Protein content of young human annulus fibrosus explant after ex vivo culture

Annulus fibrosus, the fibrous outer ring of the intervertebral disc, was taken at spine surgery from a young patient with adolescent idiopathic scoliosis. The tissue was cultured ex vivo in low oxygen for 7 days in medium containing heavy-isotope arginine and lysine so that newly made proteins carry a label. The counts here cover both pre-existing and newly synthesised proteins, so they mostly reflect the tissue's accumulated matrix.

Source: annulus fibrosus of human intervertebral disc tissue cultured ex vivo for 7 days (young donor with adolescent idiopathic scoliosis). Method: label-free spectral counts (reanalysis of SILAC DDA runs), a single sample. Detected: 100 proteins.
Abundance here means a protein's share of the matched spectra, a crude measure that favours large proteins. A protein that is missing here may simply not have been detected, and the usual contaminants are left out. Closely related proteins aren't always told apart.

| rank | gene name | protein id | description | amount (%) |
| --- | --- | --- | --- | --- |
| 1 | COL6A3 | P12111 | Collagen alpha-3(VI) chain | 8.1 |
| 2 | PRELP | P51888 | Prolargin | 7.4 |
| 3 | BGN | P21810 | Biglycan | 7.3 |
| 4 | COL6A1 | P12109 | Collagen alpha-1(VI) chain | 5.7 |
| 5 | ACAN | P16112 | Aggrecan core protein | 5.3 |
| 6 | FMOD | Q06828 | Fibromodulin | 5.2 |
| 7 | COL6A2 | P12110 | Collagen alpha-2(VI) chain | 3.9 |
| 8 | OGN | P20774 | Mimecan | 3.5 |
| 9 | DCN | P07585 | Decorin | 3.2 |
| 10 | COMP | P49747 | Cartilage oligomeric matrix protein | 2.9 |
| 11 | FN1 | P02751 | Fibronectin | 2.5 |
| 12 | THBS1 | P07996 | Thrombospondin-1 | 2.4 |
| 13 | TNC | P24821 | Tenascin | 2.2 |
| 14 | LUM | P51884 | Lumican | 1.8 |
| 15 | COL12A1 | Q99715 | Collagen alpha-1(XII) chain | 1.8 |
| 16 | CILP2 | Q8IUL8 | Cartilage intermediate layer protein 2 | 1.7 |
| 17 | COL14A1 | Q05707 | Collagen alpha-1(XIV) chain | 1.7 |
| 18 | HSPG2 | P98160 | Basement membrane-specific heparan sulfate proteoglycan core protein | 1.7 |
| 19 | COL1A1 | P02452 | Collagen alpha-1(I) chain | 1.5 |
| 20 | ABI3BP | Q7Z7G0 | Target of Nesh-SH3 | 1.5 |
| 21 | HAPLN1 | P10915 | Hyaluronan and proteoglycan link protein 1 | 1.2 |
| 22 | CHAD | O15335 | Chondroadherin | 1.2 |
| 23 | CILP | O75339 | Cartilage intermediate layer protein 1 | 1.1 |
| 24 | COL2A1 | P02458 | Collagen alpha-1(II) chain | 1.1 |
| 25 | TGFBI | Q15582 | Transforming growth factor-beta-induced protein ig-h3 | 1.1 |
| 26 | VCAN | P13611 | Versican core protein | 0.85 |
| 27 | CLU | P10909 | Clusterin | 0.81 |
| 28 | COL1A2 | P08123 | Collagen alpha-2(I) chain | 0.77 |
| 29 | SRPX2 | O60687 | Sushi repeat-containing protein SRPX2 | 0.74 |
| 30 | PKM | P14618 | Pyruvate kinase PKM | 0.74 |
| 31 | ANXA2 | P07355 | Annexin A2 | 0.59 |
| 32 | ANXA5 | P08758 | Annexin A5 | 0.59 |
| 33 | MFGE8 | Q08431 | Lactadherin | 0.52 |
| 34 | THBS2 | P35442 | Thrombospondin-2 | 0.44 |
| 35 | ENO1 | P06733 | Alpha-enolase | 0.44 |
| 36 | ANXA1 | P04083 | Annexin A1 | 0.41 |
| 37 | ASPN | Q9BXN1 | Asporin | 0.41 |
| 38 | VIM | P08670 | Vimentin | 0.41 |
| 39 | TNXB | P22105 | Tenascin-X | 0.37 |
| 40 | MATN2 | O00339 | Matrilin-2 | 0.37 |
| 41 | TPI1 | P60174 | Triosephosphate isomerase | 0.37 |
| 42 | COL11A2 | P13942 | Collagen alpha-2(XI) chain | 0.33 |
| 43 | CLEC11A | Q9Y240 | C-type lectin domain family 11 member A | 0.29 |
| 44 | ACTB | P60709 | Actin, cytoplasmic 1 | 0.29 |
| 45 | GAPDH | P04406 | Glyceraldehyde-3-phosphate dehydrogenase | 0.26 |
| 46 | ANXA4 | P09525 | Annexin A4 | 0.26 |
| 47 | FBN1 | P35555 | Fibrillin-1 | 0.26 |
| 48 | CLEC3A | O75596 | C-type lectin domain family 3 member A | 0.26 |
| 49 | PCOLCE2 | Q9UKZ9 | Procollagen C-endopeptidase enhancer 2 | 0.22 |
| 50 | FBLN1 | P23142 | Fibulin-1 | 0.22 |
| 51 | RCN3 | Q96D15 | Reticulocalbin-3 | 0.22 |
| 52 | PGK1 | P00558 | Phosphoglycerate kinase 1 | 0.22 |
| 53 | LOX | P28300 | Protein-lysine 6-oxidase | 0.22 |
| 54 | MSN | P26038 | Moesin | 0.22 |
| 55 | EEF1A1 | P68104 | Elongation factor 1-alpha 1 | 0.18 |
| 56 | PPIA | P62937 | Peptidyl-prolyl cis-trans isomerase A | 0.18 |
| 57 | COL11A1 | P12107 | Collagen alpha-1(XI) chain | 0.18 |
| 58 | OMD | Q99983 | Osteomodulin | 0.18 |
| 59 | LDHA | P00338 | L-lactate dehydrogenase A chain | 0.18 |
| 60 | COL15A1 | P39059 | Collagen alpha-1(XV) chain | 0.18 |
| 61 | HBD | P02042 | Hemoglobin subunit delta | 0.18 |
| 62 | H2BC5 | P58876 | Histone H2B type 1-D | 0.18 |
| 63 | QSOX1 | O00391 | Sulfhydryl oxidase 1 | 0.18 |
| 64 | FHL1 | Q13642 | Four and a half LIM domains protein 1 | 0.15 |
| 65 | GSTP1 | P09211 | Glutathione S-transferase P | 0.15 |
| 66 | HBA1 | P69905 | Hemoglobin subunit alpha | 0.15 |
| 67 | CNMD | O75829 | Leukocyte cell-derived chemotaxin 1 | 0.15 |
| 68 | DPT | Q07507 | Dermatopontin | 0.15 |
| 69 | MFAP4 | P55083 | Microfibril-associated glycoprotein 4 | 0.15 |
| 70 | H4C1 | P62805 | Histone H4 | 0.15 |
| 71 | LAMB2 | P55268 | Laminin subunit beta-2 | 0.15 |
| 72 | HTRA1 | Q92743 | Serine protease HTRA1 | 0.15 |
| 73 | SERPINA5 | P05154 | Plasma serine protease inhibitor | 0.15 |
| 74 | TUBA1B | P68363 | Tubulin alpha-1B chain | 0.15 |
| 75 | S100A1 | P23297 | Protein S100-A1 | 0.15 |
| 76 | ITIH2 | P19823 | Inter-alpha-trypsin inhibitor heavy chain H2 | 0.15 |
| 77 | COL9A1 | P20849 | Collagen alpha-1(IX) chain | 0.15 |
| 78 | CALM1 | P0DP23 | Calmodulin-1 | 0.11 |
| 79 | SSC5D | A1L4H1 | Soluble scavenger receptor cysteine-rich domain-containing protein SSC5D | 0.11 |
| 80 | AFP | P02771 | Alpha-fetoprotein | 0.11 |
| 81 | PGAM1 | P18669 | Phosphoglycerate mutase 1 | 0.11 |
| 82 | GDI2 | P50395 | Rab GDP dissociation inhibitor beta | 0.11 |
| 83 | LOXL3 | P58215 | Lysyl oxidase homolog 3 | 0.11 |
| 84 | CAVIN1 | Q6NZI2 | Caveolae-associated protein 1 | 0.11 |
| 85 | COL5A1 | P20908 | Collagen alpha-1(V) chain | 0.11 |
| 86 | LMNA | P02545 | Prelamin-A/C | 0.11 |
| 87 | PLOD1 | Q02809 | Procollagen-lysine,2-oxoglutarate 5-dioxygenase 1 | 0.11 |
| 88 | SERPINA7 | P05543 | Thyroxine-binding globulin | 0.11 |
| 89 | FTL | P02792 | Ferritin light chain | 0.11 |
| 90 | SOD3 | P08294 | Extracellular superoxide dismutase [Cu-Zn] | 0.11 |
| 91 | AMBP | P02760 | Protein AMBP | 0.11 |
| 92 | FGFBP2 | Q9BYJ0 | Fibroblast growth factor-binding protein 2 | 0.11 |
| 93 | FNDC1 | Q4ZHG4 | Fibronectin type III domain-containing protein 1 | 0.11 |
| 94 | HBB | P68871 | Hemoglobin subunit beta | 0.11 |
| 95 | HHIPL2 | Q6UWX4 | HHIP-like protein 2 | 0.11 |
| 96 | PRDX1 | Q06830 | Peroxiredoxin-1 | 0.11 |
| 97 | VTN | P04004 | Vitronectin | 0.11 |
| 98 | C4B | P0C0L5 | Complement C4-B | 0.11 |
| 99 | ALB | P02768 | Albumin | 0.11 |
| 100 | SMOC2 | Q9H3U7 | SPARC-related modular calcium-binding protein 2 | 0.11 |

The top of the list is extracellular matrix: type VI collagen, small leucine-rich proteoglycans (prolargin, biglycan, fibromodulin, decorin, mimecan, lumican), aggrecan and COMP. Glycolytic enzymes such as pyruvate kinase, enolase, triosephosphate isomerase and GAPDH are prominent among the intracellular proteins, alongside annexins and vimentin, as expected for disc cells that live with little oxygen. Type I collagen ranks lower than its known abundance in the annulus would suggest, likely because heavily cross-linked fibrillar collagen is poorly extracted by guanidine buffers.